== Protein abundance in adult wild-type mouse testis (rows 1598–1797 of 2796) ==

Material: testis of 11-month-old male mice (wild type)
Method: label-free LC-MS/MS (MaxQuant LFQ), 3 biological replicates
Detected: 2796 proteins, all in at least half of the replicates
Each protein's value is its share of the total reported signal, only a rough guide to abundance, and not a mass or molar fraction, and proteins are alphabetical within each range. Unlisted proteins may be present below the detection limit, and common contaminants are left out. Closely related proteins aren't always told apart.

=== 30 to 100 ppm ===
Aass
Abcf2
Abhd12
Abhd14b
Acot13
Acss2
Actr1b
Ada
Adad1
Adam1b/Adam1a
Add1
Agfg1
Agps
Akr1c13
Alg2
Angel1
Anp32e
Anxa7
Apip
Apmap
Apoc3
Apoo
Arih2
Arpc5
Arsa
Atad3a
Atg3
Atp5mg
Atp6v0d1
Atp6v1f
Bag2
Bin2
Camk2g
Cav1
Ccdc40
Cdk5rap3
Cfap20
Chchd6
Cherp
Chid1
Cnot1
Coasy
Cpsf6
Cryl1
Cstf1
Cstf3
Ctnna1
Dbt
Dcun1d1
Ddah2
Ddx19a
Dnaaf5
Dnajc2
Dynlt2b
Eif1ax
Eqtn
Erlec1
Fah
Fam114a2
Fam98b
Fbl
Fech
Fermt2
Fhl5
Gdpd1
Ggct
Glb1l3
Glg1
Gnai3
Gnl1
Golga3
Gpd1l
Gpx1
Gsk3a
H1-4
H2ab1
Hat1
Hdgfl2
Hmgb3
Hmgn5
Hrg
Hspb9
Ift25
Ift74
Ilk
Inhca
Isoc1
Itih2
Kif3a
Kif3b
Lamb2
Lig3
Lipe
Lrrfip2
Lsm12
Luc7l2
Lyzl6
Lzic
Mcm3
Mcm5
Mecr
Metap1
Mia2
Mia3
Mmut
Morf4l1
Mrpl12
Mtatp8
Mthfd1l
Mtx2
Mvp
Ncoa5
Ndufa13
Ndufa2
Ndufaf2
Ndufb9
Ndufc2
Ndufs4
Ndufs7
Nectin2
Nherf1
Nipsnap2
Nipsnap3b
Nop56
Npc2
Npm3
Nrbp1
Nsdhl
Nt5c3a
Nudt2
Nudt3
Numa1
Oplah
Oscp1
Ostf1
Oxct1
P03987 – Ig gamma-3 chain C region
Pacc1
Pak2
Pdk3
Pfdn2
Pgm2l1
Phf5a
Pin1
Plbd1
Plpbp
Ppcs
Prpsap1
Prrc1
Prss37
Prss46
Prune1
Ptms
Rab2b
Ranbp3
Rbx1
Rexo2
Rmdn2
Rnps1
Rtn1
Sap18
Sart3
Scamp2
Sdhc
Sec11a
Septin10
Serpinh1
Sf3b5
Sh3bgrl3
Skic8
Snap23
Snrpb/Snrpn
Snrpc
Spaca3
Spata18
Srp9
Ssr4
Stam2
Stt3b
Stx7
Syce1
Tbc1d15
Tdrkh
Thumpd1
Tial1
Timm50
Tjp1
Tmem247
Tmx3
Tnpo2
Tom1
Tpp1
Trappc3
Tuba4a
Uap1l1
Uba5
Ubxn4
Ufm1
Umps
Wdr37